== PC 18:0_12:0 ==

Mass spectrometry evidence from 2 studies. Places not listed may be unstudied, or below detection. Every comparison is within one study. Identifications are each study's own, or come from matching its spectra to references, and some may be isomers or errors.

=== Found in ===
• bone marrow-derived macrophages (Mus musculus) [1 study]
• white adipose tissue (Myotis lucifugus) [1 study]

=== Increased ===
• bone marrow-derived macrophages differentiated in culture from C57BL/6J mice | TLR2 ligand (24 h) vs untreated | 1.7-fold (n=4)
• bone marrow-derived macrophages differentiated in culture from C57BL/6J mice | TLR4 ligand (24 h) vs untreated | 1.5-fold (n=4)
• bone marrow-derived macrophages differentiated in culture from C57BL/6J mice | TLR7 ligand (24 h) vs untreated | 2.2-fold (n=4)
• bone marrow-derived macrophages differentiated in culture from C57BL/6J mice | TLR9 ligand (24 h) vs untreated | 1.9-fold (n=4); this study has 4 more such comparisons
• bone marrow-derived macrophages from C57BL/6J mice | TLR2 ligand (48 h) vs untreated | 2.1-fold (n=4)
• bone marrow-derived macrophages from C57BL/6J mice | TLR4 ligand (48 h) vs untreated | 2.5-fold (n=4)
• bone marrow-derived macrophages from C57BL/6J mice | TLR7 ligand (48 h) vs untreated | 2.3-fold (n=4)
• bone marrow-derived macrophages from C57BL/6J mice | TLR9 ligand (48 h) vs untreated | 2-fold (n=4)
• bone marrow-derived macrophages from C57BL/6J mice | TLR4 ligand (48 h) vs untreated, in MyD88 knockout | 2.2-fold (n=4)
• bone marrow-derived macrophages from C57BL/6J mice, wild-type | interferon-beta vs untreated | 1.7-fold (n=4)
• bone marrow-derived macrophages from C57BL/6J mice, wild-type | interferon-gamma vs untreated | 1.8-fold (n=4)
• bone marrow-derived macrophages from C57BL/6J mice, wild-type | TLR3 ligand vs untreated | 1.6-fold (n=4)
• bone marrow-derived macrophages from C57BL/6J mice, wild-type | TLR4 ligand vs untreated | 2.5-fold (n=4); this study has 4 more such comparisons